# Mus musculus Msh3, DNA mismatch repair protein Msh3

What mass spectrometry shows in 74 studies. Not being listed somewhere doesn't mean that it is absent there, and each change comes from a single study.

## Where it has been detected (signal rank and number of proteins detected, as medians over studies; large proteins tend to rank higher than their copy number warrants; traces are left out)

* MH22a cells — rank 1500 of 6300 (1 study)
* Th17 cells — rank 1800 of 6000 (1 study)
* lymph node T cells — rank 2100 of 7000 (1 study)
* retinal progenitor cells — rank 1900 of 4700 (1 study)
* frontal cortex — rank 2100 of 4200 (1 study)
* MIN6 cells — rank 3200 of 8300 (1 study)
* naive CD4+ T cells — rank 2300 of 4200 (2 studies, 2100 to 2400)
* CD4+ T cells — rank 3100 of 7100 (5 studies, 900 to 4400)
* blood progenitor cells — rank 3400 of 8300 (1 study)
* B cells — rank 3000 of 6000 (3 studies, 2300 to 3900)
* embryo — rank 2900 of 5700 (1 study)
* calvaria — rank 2600 of 4600 (1 study)
* somites — rank 3400 of 7500 (1 study)
* anterior presomitic mesoderm — rank 3400 of 7500 (1 study)
* embryonic stem cells — rank 3000 of 5300 (7 studies, 2800 to 3200)
* gastruloids — rank 3000 of 5500 (1 study)
* CLU177 cells — rank 2600 of 4100 (1 study)
* Ba/F3 cells — rank 3000 of 5300 (2 studies, 2500 to 3500)
* head — rank 3200 of 5800 (1 study)
* posterior presomitic mesoderm — rank 3600 of 7400 (1 study)
* preCFU-E bone marrow progenitors — rank 2800 of 4400 (1 study)
* activated CD4+ T cells — rank 2800 of 4400 (1 study)
* spleen B cells — rank 3300 of 5900 (2 studies, 3200 to 3300)
* neocortex — rank 3200 of 5100 (1 study)
* full-grown oocytes — rank 2900 of 4200 (1 study)
* Th2 cells — rank 3900 of 7200 (2 studies, 3600 to 4200)
* lung tumor — rank 3100 of 4400 (1 study)
* pluripotent stem cells — rank 4000 of 7000 (1 study)
* retina — rank 3700 of 6100 (3 studies, 2600 to 4200)
* bone marrow inflammatory monocytes — rank 4000 of 6700 (1 study)
* T cells — rank 3900 of 6500 (2 studies, 3400 to 4500)
* neural retina — rank 3800 of 6200 (2 studies, 3700 to 3900)
* thymus — rank 4400 of 7900 (2 studies, 3800 to 5100)
* mini-oocytes — rank 3900 of 6000 (1 study)
* spermatogonia — rank 4300 of 7300 (1 study)
* cytotoxic T cells — rank 4000 of 6000 (1 study)
* spermatocytes — rank 4300 of 7000 (1 study)
* activated B cells — rank 4600 of 7800 (2 studies, 4400 to 4800)
* CD8+ T cells — rank 4300 of 6800 (3 studies, 4000 to 4700)
* round spermatids — rank 4500 of 7000 (1 study)
* Hepa 1-6 cells — rank 4900 of 7800 (1 study)
* embryonic fibroblasts — rank 4900 of 7700 (1 study)
* muscle stem cells — rank 4800 of 6900 (1 study)
* B16-F10 cells — rank 5200 of 7400 (1 study)
* striatum — rank 5700 of 8800 (1 study)
* IMG microglial cells — rank 5600 of 8100 (1 study)
* testis — rank 6300 of 9600 (2 studies, 5500 to 7100)

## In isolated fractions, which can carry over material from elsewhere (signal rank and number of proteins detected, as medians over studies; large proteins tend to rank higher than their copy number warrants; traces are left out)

* embryonic stem cells, chromatin — rank 2300 of 7900 (1 study)

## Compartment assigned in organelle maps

* nucleus, including nuclear pore complex — cortical neurons
* nucleus — liver

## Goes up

* mouse oocytes and preimplantation embryos | 8-cell embryo vs 4-cell embryo | quantified only in 8-cell (n=3)
* splenic follicular B cells from mice, sorted and activated in culture with anti-IgM and IL-4 for 24 h | Myc knockout vs control | 1.6x (n=3)
* mouse E14 embryonic stem cells | mTOR inhibitor (48 h) vs untreated | 1.7x (n=3)
* mouse embryonic stem cell-derived gastruloids | 48 h vs 0 h | 1.9x (n=3)
* mouse embryonic stem cell-derived gastruloids | 72 h vs 0 h | 1.9x (n=3)
* mouse embryonic stem cell-derived gastruloids | 96 h vs 0 h | 1.9x (n=3)
* mouse embryonic stem cell-derived gastruloids | 120 h vs 0 h | 2.2x (n=3)
* liver of mice | CDAHFD vs regular chow | 1.5x (n=6)

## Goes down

* primary B cells from mouse lymph nodes, activated in culture | LPS + IL-4 stimulation vs naive | 3.3x (n=3)
* primary B cells from mouse lymph nodes | activated vs naive | 1.6x (n=3)
* CD19+ B cells sorted from lymph nodes of adult C57BL/6 mice | LPS and IL-4 (24 h) vs naive | 2.8x (n=3)
* B cells purified from lymph nodes of adult C57BL/6 mice | anti-CD40 (40 h) vs naive | 1.6x (n=3)
* B cells purified from lymph nodes of adult C57BL/6 mice | anti-CD40 + IL-4 (40 h) vs naive | 2.2x (n=3)
* B cells purified from lymph nodes of adult C57BL/6 mice | anti-IgM (40 h) vs naive | 1.9x (n=3)
* B cells purified from lymph nodes of adult C57BL/6 mice | anti-IgM + anti-CD40 (40 h) vs naive | 1.6x (n=3); this study has 2 more such comparisons
* cytoplasmic fraction of bone marrow cells from INR leukemic mice co-cultured with bone marrow endothelial cells | Compound 27 Elovl1 inhibitor (5 days) vs vehicle | 1.6x (n=3)
* sorted CD45-intermediate B220-intermediate IgM-negative pro- and pre-B cell precursors from bone marrow of mice | leukemia with heterozygous mutant IL7R vs control pro/pre-B cells | 3.1x (n=3)
* sorted CD45-intermediate B220-intermediate IgM-negative pro- and pre-B cell precursors from bone marrow of mice | leukemia with homozygous mutant IL7R vs control pro/pre-B cells | 1.9x (n=3)
* primary CD4+ T cells from mice transduced with an empty vector | CD3/CD28 activation for 24 h vs non-stimulated, empty vector | 1.6x (n=4)
* primary CD4+ T cells from mice transduced with an empty vector | CD3/CD28 activation for 48 h vs non-stimulated, empty vector | 1.7x (n=4)
* decellularized extracellular matrix of colon from mice | DSS colitis day 10 vs healthy | 2.3x (n=5)
* mouse embryonic fibroblasts and early iPSC colonies during reprogramming with Yamanaka factors | CYLD-deficient vs wild-type, day 3 of reprogramming | 1.9x (n=3)
* kidney of C57BL/6J mice | 4 weeks vs 1 week of age | 1.7x (n=10)
* sorted male germ cells from mouse testis | zygotene vs leptotene spermatocytes | 4.1x (n=3)

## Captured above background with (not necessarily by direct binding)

* anti-GR ChIP pull-downs from mouse embryonic fibroblasts | anti-GR pull-down vs IgG pull-down, in wild-type cells | quantified only in wild-type GR (n=3)
* anti-HA pull-downs from immortalized mouse embryonic fibroblasts | LysoTag lysosome IP vs mock IP, VPS35 D620N | 16x (n=6)